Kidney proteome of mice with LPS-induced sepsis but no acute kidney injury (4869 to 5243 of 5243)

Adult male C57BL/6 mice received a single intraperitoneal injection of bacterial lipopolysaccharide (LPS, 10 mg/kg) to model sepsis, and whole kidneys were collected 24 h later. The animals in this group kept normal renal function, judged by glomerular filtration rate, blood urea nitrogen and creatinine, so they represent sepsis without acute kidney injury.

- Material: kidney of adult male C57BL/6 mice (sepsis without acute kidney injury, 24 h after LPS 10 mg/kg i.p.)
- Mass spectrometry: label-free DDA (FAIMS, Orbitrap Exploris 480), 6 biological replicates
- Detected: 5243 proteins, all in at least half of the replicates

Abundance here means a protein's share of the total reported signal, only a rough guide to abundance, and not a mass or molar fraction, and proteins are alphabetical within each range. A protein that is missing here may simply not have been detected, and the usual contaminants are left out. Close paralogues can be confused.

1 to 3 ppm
gene	protein name
Abca13	ATP-binding cassette sub-family A member 13
Abhd17b	Alpha/beta hydrolase domain-containing protein 17B
Acod1	Cis-aconitate decarboxylase
Adck2	Uncharacterized aarF domain-containing protein kinase 2
Add2	Beta-adducin
Aebp1	Adipocyte enhancer-binding protein 1
Aktip	AKT-interacting protein
Aldh1a3	Retinaldehyde dehydrogenase 3
Alg11	GDP-Man:Man(3)GlcNAc(2)-PP-Dol alpha-1,2-mannosyltransferase
Als2	Alsin
Anapc5	Anaphase-promoting complex subunit 5
Ap1s3	AP-1 complex subunit sigma-3
Ap4s1	AP-4 complex subunit sigma-1
Arap1	Arf-GAP with Rho-GAP domain, ANK repeat and PH domain-containing protein 1
Arhgap32	Rho GTPase-activating protein 32
Arrdc1	Arrestin domain-containing protein 1
Avl9	Late secretory pathway protein AVL9 homolog
B3gat3	Galactosylgalactosylxylosylprotein 3-beta-glucuronosyltransferase 3
Becn1	Beclin-1
Bloc1s2	Biogenesis of lysosome-related organelles complex 1 subunit 2
Calcoco1	Calcium-binding and coiled-coil domain-containing protein 1
Casp9	Caspase-9
Cckar	Cholecystokinin receptor type A
Cdc37l1	Hsp90 co-chaperone Cdc37-like 1
Cdc42ep4	Cdc42 effector protein 4
Cdk6	Cyclin-dependent kinase 6
Cfap418	Cilia- and flagella-associated protein 418
Clcn7	H(+)/Cl(-) exchange transporter 7
Clec10a	C-type lectin domain family 10 member A
Cnnm3	Metal transporter CNNM3
Cnot7	CCR4-NOT transcription complex subunit 7
Cnpy4	Protein canopy homolog 4
Cog8	Conserved oligomeric Golgi complex subunit 8
Cops7b	COP9 signalosome complex subunit 7b
Cpeb4	Cytoplasmic polyadenylation element-binding protein 4
Cttnbp2nl	CTTNBP2 N-terminal-like protein
Ddx50	ATP-dependent RNA helicase DDX50
Dgkz	Diacylglycerol kinase zeta
Dlgap4	Disks large-associated protein 4
Dnajb2	DnaJ homolog subfamily B member 2
Dusp22	Dual specificity protein phosphatase 22
Dxo	Decapping and exoribonuclease protein
Eloa	Elongin-A
Eml3	Echinoderm microtubule-associated protein-like 3
Eogt	EGF domain-specific O-linked N-acetylglucosamine transferase
Etv6	Transcription factor ETV6
Fam76a	Protein FAM76A
Fbxo21	F-box only protein 21
Fbxo4	F-box only protein 4
Gnaz	Guanine nucleotide-binding protein G(z) subunit alpha
Gnl3	Guanine nucleotide-binding protein-like 3
Golga1	Golgin subfamily A member 1
Hemk2	Methyltransferase HEMK2
Heph	Hephaestin
Hspa2	Heat shock-related 70 kDa protein 2
Itga5	Integrin alpha-5
Itga7	Integrin alpha-7
Kcnj15	ATP-sensitive inward rectifier potassium channel 15
Kdm3b	Lysine-specific demethylase 3B
Kiaa2013	Uncharacterized protein KIAA2013
Kif3b	Kinesin-like protein KIF3B
Kirrel1	Kin of IRRE-like protein 1
Klc1	Kinesin light chain 1
Klhl9	Kelch-like protein 9
Lamtor5	Ragulator complex protein LAMTOR5
Lbp	Lipopolysaccharide-binding protein
Lemd3	Inner nuclear membrane protein Man1
Lrch4	Leucine-rich repeat and calponin homology domain-containing protein 4
Lsm14a	Protein LSM14 homolog A
Maea	E3 ubiquitin-protein transferase MAEA
Man1a2	Mannosyl-oligosaccharide 1,2-alpha-mannosidase IB
Mta1	Metastasis-associated protein MTA1
Mtmr1	Phosphatidylinositol-3-phosphate phosphatase MTMR1
Nbeal2	Neurobeachin-like protein 2
Ncdn	Neurochondrin
Nek6	Serine/threonine-protein kinase Nek6
Nelfa	Negative elongation factor A
Nhsl3	NHS-like protein 3
Osbpl2	Oxysterol-binding protein-related protein 2
P18524	Ig heavy chain V region RF
Paf1	RNA polymerase II-associated factor 1 homolog
Pak3	Serine/threonine-protein kinase PAK 3
Parvb	Beta-parvin
Pbdc1	Protein PBDC1
Pes1	Pescadillo homolog
Pex39	Peroxisomal biogenesis factor 39
Phax	Phosphorylated adapter RNA export protein
Plekha1	Pleckstrin homology domain-containing family A member 1
Plxnb1	Plexin-B1
Polr1d	DNA-directed RNA polymerases I and III subunit RPAC2
Prkcb	Protein kinase C beta type
Ptk7	Inactive tyrosine-protein kinase 7
Ptpre	Receptor-type tyrosine-protein phosphatase epsilon
Qtrt2	Queuine tRNA-ribosyltransferase accessory subunit 2
Rab33b	Ras-related protein Rab-33B
Rap1gap2	Rap1 GTPase-activating protein 2
Rilpl1	RILP-like protein 1
Rnf214	RING finger protein 214
Rptor	Regulatory-associated protein of mTOR
Sap30bp	SAP30-binding protein
Sash1	SAM and SH3 domain-containing protein 1
Septin6	Septin-6
Sfrp1	Secreted frizzled-related protein 1
Slc26a11	Sodium-independent sulfate anion transporter
Smim1	Small integral membrane protein 1
Spp1	Osteopontin
Stk26	Serine/threonine-protein kinase 26
Syvn1	E3 ubiquitin-protein ligase synoviolin
Tle3	Transducin-like enhancer protein 3
Tmem62	Transmembrane protein 62
Tmf1	TATA element modulatory factor
Tnfaip2	Tumor necrosis factor alpha-induced protein 2
Tom1l1	TOM1-like protein 1
Tor2a	Torsin-2A
Tspan15	Tetraspanin-15
Tubb1	Tubulin beta-1 chain
Ubap1	Ubiquitin-associated protein 1
Ube2l6	Ubiquitin/ISG15-conjugating enzyme E2 L6
Ubr1	E3 ubiquitin-protein ligase UBR1
Uckl1	Uridine-cytidine kinase-like 1
Ufsp1	Ufm1-specific protease 1
Ugt1a1	UDP-glucuronosyltransferase 1A1
Uqcc2	Ubiquinol-cytochrome c reductase complex assembly factor 2
Usp25	Ubiquitin carboxyl-terminal hydrolase 25
Vldlr	Very low-density lipoprotein receptor
Vwa1	von Willebrand factor A domain-containing protein 1
Vwf	von Willebrand factor
Wdsub1	WD repeat, SAM and U-box domain-containing protein 1
Wnk4	Serine/threonine-protein kinase WNK4
Wtap	Pre-mRNA-splicing regulator WTAP
Xab2	Pre-mRNA-splicing factor SYF1
Xrcc1	DNA repair protein XRCC1
Xrcc4	DNA repair protein XRCC4
Xrn1	5'-3' exoribonuclease 1
Ythdc2	3'-5' RNA helicase YTHDC2
Zswim8	Zinc finger SWIM domain-containing protein 8

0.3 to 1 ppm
symbol	description
Abhd14a	Protein ABHD14A
Abhd4	(Lyso)-N-acylphosphatidylethanolamine lipase
Abhd5	1-acylglycerol-3-phosphate O-acyltransferase ABHD5
Acacb	Acetyl-CoA carboxylase 2
Acot6	Acyl-coenzyme A thioesterase 6
Acsl3	Fatty acid CoA ligase Acsl3
Adam9	Disintegrin and metalloproteinase domain-containing protein 9
Afg2a	ATPase family gene 2 protein homolog A
Agap3	Arf-GAP with GTPase, ANK repeat and PH domain-containing protein 3
Ahctf1	Protein ELYS
Akap13	A-kinase anchor protein 13
Aldh1a2	Retinal dehydrogenase 2
Amy1	Alpha-amylase 1
Amy2a5	Pancreatic alpha-amylase 2a5
Ankle2	Ankyrin repeat and LEM domain-containing protein 2
Ankrd13a	Ankyrin repeat domain-containing protein 13A
Ap1s2	AP-1 complex subunit sigma-2
Armh3	Armadillo-like helical domain-containing protein 3
Art4	Ecto-ADP-ribosyltransferase 4
Ascc2	Activating signal cointegrator 1 complex subunit 2
Aspn	Asporin
Atg2b	Autophagy-related protein 2 homolog B
Atg4a	Cysteine protease ATG4A
Atp13a3	Polyamine-transporting ATPase 13A3
Bcar3	Breast cancer anti-estrogen resistance protein 3 homolog
Bloc1s1	Biogenesis of lysosome-related organelles complex 1 subunit 1
Braf	Serine/threonine-protein kinase B-raf
C1galt1c1	C1GALT1-specific chaperone 1
Capn5	Calpain-5
Castor2	Cytosolic arginine sensor for mTORC1 subunit 2
Cc2d1a	Coiled-coil and C2 domain-containing protein 1A
Cd44	CD44 antigen
Cdc42bpa	Serine/threonine-protein kinase MRCK alpha
Cdk13	Cyclin-dependent kinase 13
Cdk16	Cyclin-dependent kinase 16
Cemip2	Cell surface hyaluronidase
Cep170b	Centrosomal protein of 170 kDa protein B
Cers5	Ceramide synthase 5
Cfap20	Cilia- and flagella-associated protein 20
Clec2d	C-type lectin domain family 2 member D
Clk3	Dual specificity protein kinase CLK3
Cln5	Bis(monoacylglycero)phosphate synthase CLN5
Cnnm4	Metal transporter CNNM4
Cpb2	Carboxypeptidase B2
Cpne2	Copine-2
Crebbp	Histone lysine acetyltransferase CREBBP
Cstf2t	Cleavage stimulation factor subunit 2 tau variant
Cyp24a1	1,25-dihydroxyvitamin D(3) 24-hydroxylase, mitochondrial
Cyth3	Cytohesin-3
Daxx	Death domain-associated protein 6
Ddx18	ATP-dependent RNA helicase DDX18
Ddx56	Probable ATP-dependent RNA helicase DDX56
Dgkq	Diacylglycerol kinase theta
Dido1	Death-inducer obliterator 1
Dipk1a	Divergent protein kinase domain 1A
Dnajc6	Auxilin
Dnmt1	DNA (cytosine-5)-methyltransferase 1
Dock6	Dedicator of cytokinesis protein 6
Dusp28	Dual specificity phosphatase 28
Dync1i1	Cytoplasmic dynein 1 intermediate chain 1
Dync2h1	Cytoplasmic dynein 2 heavy chain 1
Eaf1	ELL-associated factor 1
Edem3	ER degradation-enhancing alpha-mannosidase-like protein 3
Ehmt2	Histone-lysine N-methyltransferase EHMT2
Epb41l4b	Band 4.1-like protein 4B
Epn2	Epsin-2
Erc2	ERC protein 2
Esrp2	Epithelial splicing regulatory protein 2
Fam177a1	Protein FAM177A1
Fbxw11	F-box/WD repeat-containing protein 11
Fez2	Fasciculation and elongation protein zeta-2
Fndc3b	Fibronectin type III domain-containing protein 3B
Frk	Tyrosine-protein kinase FRK
Ftsj3	pre-rRNA 2'-O-ribose RNA methyltransferase FTSJ3
Furin	Furin
Fyn	Tyrosine-protein kinase Fyn
Galnt7	N-acetylgalactosaminyltransferase 7
Gla	Alpha-galactosidase A
Grk2	Beta-adrenergic receptor kinase 1
Gstm3	Glutathione S-transferase Mu 3
H2-Q7	H-2 class I histocompatibility antigen, Q7 alpha chain
Hmbox1	Homeobox-containing protein 1
Ibtk	Inhibitor of Bruton tyrosine kinase
Ift140	Intraflagellar transport protein 140 homolog
Ift22	Intraflagellar transport protein 22 homolog
Ift25	Intraflagellar transport protein 25 homolog
Il6st	Interleukin-6 receptor subunit beta
Ints1	Integrator complex subunit 1
IntS13	Integrator complex subunit 13
Ints14	Integrator complex subunit 14
Ints8	Integrator complex subunit 8
Ipo11	Importin-11
Irf5	Interferon regulatory factor 5
Itga9	Integrin alpha-9
Itgb3	Integrin beta-3
Jmjd6	Bifunctional arginine demethylase and lysyl-hydroxylase JMJD6
Kat7	Histone acetyltransferase KAT7
Kazn	Kazrin
Kdsr	3-ketodihydrosphingosine reductase
Kif16b	Kinesin-like protein KIF16B
Kif1b	Kinesin-like protein KIF1B
Kpna6	Importin subunit alpha-7
Lrch3	DISP complex protein LRCH3
Lsg1	Large subunit GTPase 1 homolog
Ltbp4	Latent-transforming growth factor beta-binding protein 4
Map2k3	Dual specificity mitogen-activated protein kinase kinase 3
Map3k13	Mitogen-activated protein kinase kinase kinase 13
Map4k4	Mitogen-activated protein kinase kinase kinase kinase 4
Mettl3	N(6)-adenosine-methyltransferase catalytic subunit METTL3
Mettl9	Protein-L-histidine N-pros-methyltransferase
Mpeg1	Macrophage-expressed gene 1 protein
Mphosph10	U3 small nucleolar ribonucleoprotein protein MPP10
Mpp2	MAGUK p55 subfamily member 2
Mre11	Double-strand break repair protein MRE11
Mtmr10	Myotubularin-related protein 10
Mtmr3	Phosphatidylinositol-3,5-bisphosphate 3-phosphatase MTMR3
Myh1	Myosin-1
Ncam1	Neural cell adhesion molecule 1
Ncor1	Nuclear receptor corepressor 1
Ndc1	Nucleoporin NDC1
Nfix	Nuclear factor 1 X-type
Nol6	Nucleolar protein 6
Nubp1	Cytosolic Fe-S cluster assembly factor NUBP1
Oxr1	Oxidation resistance protein 1
P01660	Ig kappa chain V-III region PC 3741/TEPC 111
Pacs2	Phosphofurin acidic cluster sorting protein 2
Pbrm1	Protein polybromo-1
Pcm1	Pericentriolar material 1 protein
Pcmtd2	Protein-L-isoaspartate O-methyltransferase domain-containing protein 2
Pde1a	Dual specificity calcium/calmodulin-dependent 3',5'-cyclic nucleotide phosphodiesterase 1A
Pi4kb	Phosphatidylinositol 4-kinase beta
Pikfyve	1-phosphatidylinositol 3-phosphate 5-kinase
Pip4k2b	Phosphatidylinositol 5-phosphate 4-kinase type-2 beta
Plaur	Urokinase plasminogen activator surface receptor
Plxnd1	Plexin-D1
Polb	DNA polymerase beta
Pold2	DNA polymerase delta subunit 2
Polr2d	DNA-directed RNA polymerase II subunit RPB4
Polr3c	DNA-directed RNA polymerase III subunit RPC3
Ppip5k2	Inositol hexakisphosphate and diphosphoinositol-pentakisphosphate kinase 2
Prkag2	5'-AMP-activated protein kinase subunit gamma-2
Prkch	Protein kinase C eta type
Prkg1	cGMP-dependent protein kinase 1
Prph	Peripherin
Ptpn2	Tyrosine-protein phosphatase non-receptor type 2
Ptpro	Receptor-type tyrosine-protein phosphatase O
Rab6b	Ras-related protein Rab-6B
Ranbp10	Ran-binding protein 10
Rbm26	RNA-binding protein 26
Rbm33	RNA-binding protein 33
Reps2	RalBP1-associated Eps domain-containing protein 2
Rfc3	Replication factor C subunit 3
Rhof	Rho-related GTP-binding protein RhoF
Rhpn1	Rhophilin-1
Rnaseh2a	Ribonuclease H2 subunit A
Rprd1a	Regulation of nuclear pre-mRNA domain-containing protein 1A
Rprd2	Regulation of nuclear pre-mRNA domain-containing protein 2
Rps6kb2	Ribosomal protein S6 kinase beta-2
Rtkn	Rhotekin
Rufy2	RUN and FYVE domain-containing protein 2
Rxra	Retinoic acid receptor RXR-alpha
Sarg	Specifically androgen-regulated gene protein
Sbspon	Somatomedin-B and thrombospondin type-1 domain-containing protein
Sec14l2	SEC14-like protein 2
Sh2d4a	SH2 domain-containing protein 4A
Sh3yl1	SH3 domain-containing YSC84-like protein 1
Shc1	SHC-transforming protein 1
Sike1	Suppressor of IKBKE 1
Slc25a31	ADP/ATP translocase 4
Slc25a44	Solute carrier family 25 member 44
Slc38a9	Neutral amino acid transporter 9
Slc39a14	Metal cation symporter ZIP14
Slc7a6os	Probable RNA polymerase II nuclear localization protein SLC7A6OS
Slu7	Pre-mRNA-splicing factor SLU7
Smndc1	Survival of motor neuron-related-splicing factor 30
Soat1	Sterol O-acyltransferase 1
Spag7	Sperm-associated antigen 7
Sphk1	Sphingosine kinase 1
Spin1	Spindlin-1
Stk38l	Serine/threonine-protein kinase 38-like
Sts	Steryl-sulfatase
Suco	SUN domain-containing ossification factor
Sumf1	Formylglycine-generating enzyme
Svs3a	Seminal vesicle secretory protein 3A
Taok1	Serine/threonine-protein kinase TAO1
Tars3	Threonine--tRNA ligase 2, cytoplasmic
Tgfbr1	TGF-beta receptor type-1
Thsd7a	Thrombospondin type-1 domain-containing protein 7A
Tmem165	Putative divalent cation/proton antiporter TMEM165
Tmem53	Transmembrane protein 53
Tnfaip3	Tumor necrosis factor alpha-induced protein 3
Trim21	E3 ubiquitin-protein ligase TRIM21
Trio	Triple functional domain protein
Ttc9c	Tetratricopeptide repeat protein 9C
Ttpa	Alpha-tocopherol transfer protein
Tubgcp3	Gamma-tubulin complex component 3
Twsg1	Twisted gastrulation protein homolog 1
Tyw5	tRNA wybutosine-synthesizing protein 5
Ube2d2	Ubiquitin-conjugating enzyme E2 D2
Upk1b	Uroplakin-1b
Uprt	Uracil phosphoribosyltransferase homolog
Urah	5-hydroxyisourate hydrolase
Utp15	U3 small nucleolar RNA-associated protein 15 homolog
Vrk1	Serine/threonine-protein kinase VRK1
Wapl	Wings apart-like protein homolog
Wdr35	WD repeat-containing protein 35
Xpc	DNA repair protein complementing XP-C cells homolog
Ybx2	Y-box-binding protein 2
Ythdf2	YTH domain-containing family protein 2
Zyg11b	Protein zyg-11 homolog B

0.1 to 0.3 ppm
gene name	protein name
Adar	Double-stranded RNA-specific adenosine deaminase
Arhgap31	Rho GTPase-activating protein 31
Cd40	Tumor necrosis factor receptor superfamily member 5
Clca3a1	Calcium-activated chloride channel regulator 3A-1
Esrp1	Epithelial splicing regulatory protein 1
Evpl	Envoplakin
Gcc1	GRIP and coiled-coil domain-containing protein 1
Gp5	Platelet glycoprotein V
H1-1	Histone H1.1
Hdac3	Histone deacetylase 3
Herc6	E3 ISG15--protein ligase Herc6
Itpr3	Inositol 1,4,5-trisphosphate-gated calcium channel ITPR3
Kpna2	Importin subunit alpha-1
Limd2	LIM domain-containing protein 2
Lpin2	Phosphatidate phosphatase LPIN2
Lpin3	Phosphatidate phosphatase LPIN3
Mlkl	Mixed lineage kinase domain-like protein
Myl3	Myosin light chain 3
Nol9	Polynucleotide 5'-hydroxyl-kinase NOL9
Prkar2b	cAMP-dependent protein kinase type II-beta regulatory subunit
Prkd1	Serine/threonine-protein kinase D1
Rab31	Ras-related protein Rab-31
Rbm5	RNA-binding protein 5
Rtp4	Receptor-transporting protein 4
Srgap1	SLIT-ROBO Rho GTPase-activating protein 1
Trafd1	TRAF-type zinc finger domain-containing protein 1
Tut7	Terminal uridylyltransferase 7

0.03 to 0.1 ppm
gene name	protein
Havcr1	Hepatitis A virus cellular receptor 1 homolog
Rsad2	S-adenosylmethionine-dependent nucleotide dehydratase RSAD2